== NASP Nuclear autoantigenic sperm protein in Homo sapiens (entries 1 to 254 of 1271) ==

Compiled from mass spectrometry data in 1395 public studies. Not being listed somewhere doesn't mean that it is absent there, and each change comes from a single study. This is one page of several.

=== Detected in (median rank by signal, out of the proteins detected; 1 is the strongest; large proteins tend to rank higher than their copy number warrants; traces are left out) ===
mammary xenograft tumor (Homo sapiens with Mus musculus)	#20 of 8100 (1 study)
COR-L24 cells	#38 of 8500 (1 study)
naive pluripotent stem cells	#36 of 4300 (1 study)
NT2-D1 cells	#42 of 4800 (1 study)
BeWo b30 cells	#45 of 4000 (1 study)
embryoid bodies	#62 of 7200 (1 study)
hESC-derived organoids	#62 of 7200 (1 study)
NALM-6 cells	#69 of 8100 (1 study)
SET-2 cells	#61 of 5900 (1 study)
cultured breast cell line	#69 of 6900 (1 study)
KBM-7 cells	#72 of 7500 (1 study)
iPSC-derived neuronal cells	#73 of 7600 (1 study)
KYSE-270 cells	#81 of 8300 (1 study)
iPS cells	#52 of 3400 (5 studies, 37 to 220)
ovarian clear cell carcinoma cells	#71 of 6100 (1 study)
GSC456 glioblastoma stem cells	#77 of 7000 (1 study)
embryonic stem cells	#80 of 7100 (6 studies, 5 to 350)
induced pluripotent stem cells	#86 of 7000 (20 studies, middle half 56 to 140)
H9 embryonic stem cells	#74 of 4600 (1 study)
JJN-3 cells	#100 of 8400 (1 study)
PeTa cells	#69 of 3700 (1 study)
NT2 cells	#91 of 6100 (2 studies, 81 to 100)
MOLT-4 cells	#88 of 5600 (2 studies, 66 to 110)
VL-17A cells	#93 of 6100 (1 study)
SU-DIPGXIII cells	#63 of 2600 (1 study)
Patu-T cells	#69 of 2800 (1 study)
1BR3-hTERT cells	#110 of 7400 (1 study)
neural progenitor cells	#100 of 5700 (5 studies, 41 to 180)
Expi293F cells	#78 of 3400 (1 study)
MDA-MB-436 cells	#55 of 1600 (1 study)
neural stem cell spheroids	#70 of 2600 (1 study)
HEK293T cells (Homo sapiens with Severe acute respiratory syndrome coronavirus 2)	#100 of 5200 (1 study)
QBI-293 cells	#120 of 7000 (1 study)
ERα-CALUX cells	#99 of 4700 (1 study)
iPSC-derived cardiac cells	#120 of 6800 (1 study)
WaGa cells (Homo sapiens with Merkel cell polyomavirus)	#95 of 4200 (1 study)
KG-1a cells	#120 of 6000 (1 study)
HaCaT cells (Homo sapiens with Human alphaherpesvirus 1)	#120 of 5800 (1 study)
iPSC-derived podocytes	#94 of 3400 (1 study)
iPSC-derived neural cells	#150 of 8300 (1 study)
stem cell-derived islets	#110 of 4700 (1 study)
iPSC-derived cardiomyocyte differentiation culture	#110 of 4400 (1 study)
MKL-1 cells (Homo sapiens with Merkel cell polyomavirus)	#110 of 3900 (1 study)
telencephalic organoids	#130 of 5900 (1 study)
Ewing sarcoma xenograft tumors (Homo sapiens with Mus musculus)	#130 of 5600 (1 study)
Ewing sarcoma cells	#150 of 7300 (1 study)
neural stem cells	#160 of 8400 (2 studies, 35 to 280)
lymphoma cell lines	#180 of 9100 (1 study)
renal proximal tubular epithelial cells (Homo sapiens with BK polyomavirus)	#160 of 7500 (1 study)
Huh7 xenograft tumor (Homo sapiens with Mus musculus)	#130 of 4400 (1 study)
U2OS cells	#130 of 4800 (20 studies, middle half 110 to 290)
iPSC-derived neural stem cells (Homo sapiens with Dengue virus)	#78 of 1500 (1 study)
fibroblasts (Homo sapiens with Murine respirovirus)	#170 of 7300 (1 study)
iPSC-derived neural stem cells	#79 of 1500 (1 study)
renal proximal tubular epithelial cells	#180 of 7500 (1 study)
MCF7 and T47D cells	#180 of 7400 (1 study)
KG-1 cells	#160 of 6000 (1 study)
OCI-AML2 cells	#170 of 6100 (1 study)
2-cell embryo	#170 of 6100 (1 study)
293T cells (Homo sapiens with Severe acute respiratory syndrome coronavirus 2)	#190 of 7600 (1 study)
ChiPS4 cells	#140 of 3900 (1 study)
Kasumi-1 cells	#160 of 5000 (2 studies, 87 to 230)
ventricular zone	#120 of 2600 (1 study)
hepatic progenitor cells	#140 of 3400 (1 study)
LS180 cells	#250 of 11000 (1 study)
HAP1 cells	#200 of 7000 (12 studies, middle half 140 to 340)
SH-SY5Y cells	#200 of 7100 (16 studies, middle half 130 to 270)
LPS141 cells	#190 of 6600 (1 study)
SNU-C5 cells (Homo sapiens with Escherichia coli)	#230 of 9100 (1 study)
A2780 cells	#190 of 6100 (4 studies, 91 to 380)
A431/CCKBR cells	#140 of 3500 (1 study)
SNU-C5 cells	#220 of 8000 (1 study)
GP2d cells	#190 of 6200 (1 study)
differentiated neural progenitor cells	#190 of 5900 (1 study)
germinal vesicle oocytes	#190 of 6000 (1 study)
pluripotent stem cell-derived neurons	#160 of 4100 (1 study)
SUIT-2.028 cells	#100 of 1700 (1 study)
T2 cells	#170 of 4700 (1 study)
ACH-3P cells	#130 of 2600 (1 study)
HEL92.1.7 cells	#190 of 5800 (1 study)
RC-K8 cells	#220 of 7800 (1 study)
K562 cells	#190 of 5900 (24 studies, middle half 150 to 280)
LM2 cells	#220 of 7400 (1 study)
blastocyst	#190 of 5800 (1 study)
pluripotent stem cells	#190 of 5600 (1 study)
PNT1A cells	#190 of 5300 (1 study)
iPSC-derived neural stem cells (Homo sapiens with Zika virus)	#100 of 1500 (1 study)
ALL-SIL cells	#150 of 3300 (1 study)
LP-1 cells	#240 of 8100 (1 study)
SIG-M5 cells	#200 of 5800 (1 study)
NCI-H1568 cells	#220 of 7200 (1 study)
trophoblast stem cells	#190 of 5200 (2 studies, 140 to 250)
TEX cells	#220 of 6800 (1 study)
CD34+ hematopoietic stem/progenitor cells	#230 of 7000 (1 study)
oocytes	#120 of 1900 (1 study)
choroid plexus organoids	#220 of 6300 (1 study)
Jurkat cells	#200 of 5000 (20 studies, middle half 140 to 310)
A549-ACE2 cells	#210 of 5700 (3 studies, 210 to 630)
CCRF-CEM cells	#170 of 3600 (1 study)
A549-ACE2 cells (Homo sapiens with Severe acute respiratory syndrome coronavirus 2)	#210 of 5700 (3 studies, 210 to 660)
UT-7 cells	#220 of 5900 (1 study)
SK-N-BE(2) cells (Homo sapiens with Human alphaherpesvirus 3)	#210 of 5600 (1 study)
MD55A3 cells	#250 of 7700 (1 study)
EOL-1 cells	#220 of 5900 (1 study)
HCT-15 cells	#220 of 5900 (2 studies, 78 to 360)
HEL cells	#210 of 5500 (1 study)
Mast97 cells	#270 of 8700 (1 study)
HK-2 cells (Homo sapiens with Severe acute respiratory syndrome coronavirus 2)	#190 of 4300 (1 study)
THP-1 macrophages (Homo sapiens with Vaccinia virus)	#250 of 7200 (1 study)
MCF7-TR cells	#100 of 1300 (1 study)
brainstem organoids	#160 of 3000 (1 study)
Mono-Mac-6 cells	#230 of 6000 (1 study)
KARPAS-45 cells	#170 of 3400 (1 study)
OCI-Ly1 cells	#260 of 7900 (1 study)
SKM-1 cells	#230 of 6000 (1 study)
THP-1 cells (Homo sapiens with Semliki Forest virus)	#210 of 4900 (1 study)
P12-ICHIKAWA cells	#170 of 3300 (1 study)
Flp-In T-REx 293 cells	#270 of 8300 (1 study)
luminal progenitor cells	#230 of 5800 (1 study)
LNCaP AI cells	#250 of 6700 (1 study)
Huh7 cells (Homo sapiens with SARS coronavirus)	#240 of 6500 (1 study)
AC16 cells (Homo sapiens with Severe acute respiratory syndrome coronavirus 2)	#200 of 4400 (1 study)
HPB-ALL cells	#180 of 3200 (1 study)
OCI-AML5 cells	#240 of 5900 (1 study)
KCNR cells	#290 of 8700 (1 study)
293T cells	#230 of 5400 (2 studies, 210 to 250)
PEER cells	#180 of 3400 (1 study)
U-937 cells	#230 of 5400 (6 studies, 210 to 600)
1321N1 cells	#330 of 11000 (1 study)
U1 cells (Homo sapiens with Human immunodeficiency virus 1)	#260 of 6400 (1 study)
MEL202 R625G-DEG cells	#280 of 7900 (1 study)
OPM-2 cells	#290 of 8100 (1 study)
urothelial cells (Homo sapiens with BK polyomavirus)	#280 of 7500 (1 study)
Hep3B2.1-7 cells	#260 of 6600 (1 study)
HEK293 cells	#240 of 5300 (54 studies, middle half 150 to 320)
PL-21 cells	#250 of 5700 (1 study)
urothelial cells	#290 of 7500 (1 study)
PLB-985 cells	#260 of 5900 (1 study)
iPSC-derived midbrain progenitor cells	#270 of 6700 (1 study)
ABC-1 cells	#190 of 3300 (1 study)
HCC827 cells	#230 of 4500 (2 studies, 180 to 280)
BT-549 cells	#260 of 5900 (4 studies, 140 to 650)
urothelial tumor cells	#210 of 3700 (1 study)
RS4;11 cells	#260 of 5800 (1 study)
2102Ep cells	#190 of 3200 (1 study)
HEK293T cells	#230 of 4700 (50 studies, middle half 140 to 320)
CD34+ bone marrow cells	#220 of 4100 (1 study)
ME-1 cells	#260 of 5800 (1 study)
SU.86.86 cells	#310 of 7900 (1 study)
H460 cells	#240 of 4800 (2 studies, 180 to 300)
LOUCY cells	#210 of 3600 (1 study)
HFFF-TERT fibroblasts (Homo sapiens with Vaccinia virus)	#290 of 6900 (2 studies, 250 to 330)
22Rv1 cells	#250 of 5100 (9 studies, middle half 220 to 280)
iPSC-derived myoblasts	#270 of 5700 (1 study)
HFFF-TERT fibroblasts	#290 of 6900 (2 studies, 250 to 330)
NLF cells	#210 of 3600 (1 study)
cancer cell lines	#300 of 6900 (2 studies, 120 to 470)
SD-1 cells	#270 of 5700 (1 study)
pancreatic duct-like organoids	#260 of 5200 (2 studies, 240 to 270)
cultured cancer cells	#330 of 8300 (1 study)
A673 cells	#280 of 5900 (2 studies, 230 to 330)
MM6 cells	#280 of 5900 (1 study)
JeKo-1 cells	#270 of 5500 (1 study)
ML-2 cells	#280 of 5800 (1 study)
SK-MEL-239 cells	#250 of 4700 (1 study)
NBL-S cells	#230 of 3900 (1 study)
Burkitt lymphoma tumor	#260 of 4900 (1 study)
SK-N-BE(2) cells	#300 of 6600 (2 studies, 200 to 400)
LUHMES cells	#260 of 4700 (2 studies, 250 to 260)
THP-1 cells	#250 of 4400 (20 studies, middle half 140 to 320)
pancreatic stellate cells	#240 of 4200 (1 study)
stem cell-derived cardiomyocyte aggregates	#240 of 4000 (1 study)
mesangial cells	#320 of 6800 (1 study)
iPSC-derived retinal pigment epithelium	#330 of 7600 (1 study)
LS174T cells	#260 of 4700 (2 studies, 260 to 270)
HSB-2 cells	#220 of 3300 (1 study)
Ramos cells	#260 of 4500 (5 studies, 180 to 380)
acute myeloid leukemia cells	#250 of 4300 (1 study)
HFFF-TERT fibroblasts (Homo sapiens with Human betaherpesvirus 5)	#330 of 7000 (2 studies, 310 to 340)
tumor	#310 of 6200 (1 study)
HUVEC-CS cells	#300 of 5900 (1 study)
stem cell-derived cerebral organoids	#300 of 5600 (1 study)
T-ALL cells	#280 of 4800 (2 studies, 100 to 450)
Flp-In 293 cells	#350 of 7700 (1 study)
MOLT-16 cells	#230 of 3400 (1 study)
iPSC-derived astrocytes (Homo sapiens with JC polyomavirus)	#350 of 7600 (1 study)
EGI-1 cells	#310 of 5800 (1 study)
lentoid bodies	#380 of 8700 (1 study)
Merkel cell carcinoma xenograft tumor (Homo sapiens with Mus musculus)	#420 of 11000 (1 study)
EBC-1 cells	#290 of 5000 (2 studies, 180 to 410)
lymphoblastoid cells	#250 of 3600 (2 studies, 220 to 280)
MAST109 cells	#390 of 8700 (1 study)
cerebral organoids	#310 of 5400 (9 studies, middle half 140 to 340)
HCT116 cells	#300 of 5100 (34 studies, middle half 250 to 410)
bone marrow leukemic blasts	#200 of 2200 (1 study)
SK-MEL-2 cells	#350 of 6600 (1 study)
MM.1S cells	#320 of 5400 (7 studies, 160 to 490)
DLD-1 cells	#270 of 3800 (9 studies, middle half 220 to 530)
HL-60 cells	#270 of 3800 (5 studies, 130 to 340)
A549-hACE2 cells (Homo sapiens with Severe acute respiratory syndrome coronavirus 2)	#360 of 6700 (1 study)
Caco-2 cells (Homo sapiens with Severe acute respiratory syndrome coronavirus 2)	#320 of 5100 (4 studies, 230 to 450)
mobilized peripheral blood CD34+ cells	#410 of 8300 (1 study)
BxPC-3 cells	#260 of 3300 (3 studies, 240 to 260)
SeAx cells	#260 of 3500 (1 study)
testis	#280 of 3900 (2 studies, 63 to 500)
fibroblasts (Homo sapiens with human cytomegalovirus)	#370 of 6600 (1 study)
SW480 cells	#370 of 6500 (9 studies, middle half 330 to 560)
GAMG cells	#380 of 7000 (2 studies, 200 to 560)
OCI-AML3 cells	#330 of 5100 (2 studies, 300 to 360)
DKFZ-BT66 cells	#350 of 5700 (1 study)
SW48 cells	#270 of 3400 (1 study)
Huh7 cells (Homo sapiens with Severe acute respiratory syndrome coronavirus 2)	#360 of 5900 (2 studies, 240 to 470)
A549-hACE2 cells	#380 of 6700 (1 study)
HT-29 cells	#400 of 7500 (5 studies, 300 to 620)
SCaBER cells	#340 of 5400 (1 study)
T-REx-293 cells	#390 of 7100 (2 studies, 320 to 470)
double-positive cells	#360 of 5800 (1 study)
DAOY cells	#360 of 5900 (2 studies, 240 to 480)
OV81.2 cells	#400 of 7200 (1 study)
frontal lobe	#260 of 3000 (1 study)
thymus	#260 of 3100 (1 study)
Panc-1 cells	#360 of 5600 (8 studies, middle half 310 to 460)
LS1034 cells	#430 of 7900 (1 study)
A549 cells (Homo sapiens with Simian adenovirus Y25 with Severe acute respiratory syndrome coronavirus 2)	#390 of 6400 (1 study)
DKFZ-BT40 cells	#360 of 5600 (1 study)
A375 cells	#360 of 5600 (16 studies, middle half 240 to 420)
gastric cancer cell lines	#420 of 7500 (1 study)
MNT-1 cells	#370 of 5800 (2 studies, 220 to 520)
H1792 cells	#260 of 2900 (1 study)
SNU-423 cells	#400 of 6600 (1 study)
SF188 cells	#260 of 2800 (1 study)
SiHa cells (Homo sapiens with Human papillomavirus type 16)	#310 of 3900 (1 study)
TT cells	#440 of 8100 (1 study)
OVCAR-3 cells	#420 of 7300 (3 studies, 290 to 1000)
neuroblastoma cells	#200 of 1600 (3 studies, 130 to 310)
U251 cells	#380 of 5400 (3 studies, 330 to 390)
C1R cells	#240 of 2200 (1 study)
NB4 cells	#360 of 4900 (2 studies, 170 to 550)
MelJuSo cells	#370 of 5000 (2 studies, 360 to 370)
JSQ-3 cells	#290 of 3300 (1 study)
AC16 cells	#420 of 6500 (2 studies, 310 to 530)
SEM cells	#470 of 8100 (1 study)
SUP-T1 cells	#270 of 2700 (2 studies, 100 to 440)
RKO cells	#380 of 5200 (9 studies, middle half 180 to 690)
activated CD4+ T cells	#310 of 3400 (1 study)
SW620 cells	#370 of 5000 (6 studies, 270 to 640)
SK-N-SH cells (Homo sapiens with Severe acute respiratory syndrome coronavirus 2)	#360 of 4600 (1 study)
SQ20B cells	#300 of 3200 (1 study)
SK-N-SH cells (Homo sapiens with Japanese encephalitis virus)	#300 of 3200 (1 study)
NCI-H23 cells	#390 of 5400 (2 studies, 330 to 450)
RPMI-8226 cells	#370 of 4900 (3 studies, 220 to 530)
Ishikawa cells	#390 of 5400 (2 studies, 230 to 550)
A549 cells (Homo sapiens with Influenza A virus)	#450 of 7100 (4 studies, 270 to 630)
IMR-32 cells	#300 of 3200 (1 study)